== Bacteroides thetaiotaomicron BT_1685 Lactoylglutathione lyase and related protein ==

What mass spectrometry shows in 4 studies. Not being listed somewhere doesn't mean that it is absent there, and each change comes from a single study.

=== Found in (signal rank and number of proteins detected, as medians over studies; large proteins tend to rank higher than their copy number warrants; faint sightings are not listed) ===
  cultured cells (Bacteroides thetaiotaomicron with Agathobacter rectalis): rank 100 of 2000 (1 study)
  cultured cells: rank 160 of 1900 (4 studies, 26 to 290)

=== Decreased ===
  Bacteroides thetaiotaomicron VPI-5482 cultures in minimal medium; egg-white protein vs glucose as sole carbon source: 2.3x (n=3)
  Bacteroides thetaiotaomicron VPI-5482 cultures in minimal medium; mucin vs glucose as sole carbon source: 2.1x (n=3)
  Bacteroides thetaiotaomicron VPI-5482 cultures in minimal medium; soy protein vs glucose as sole carbon source: 2.3x (n=3)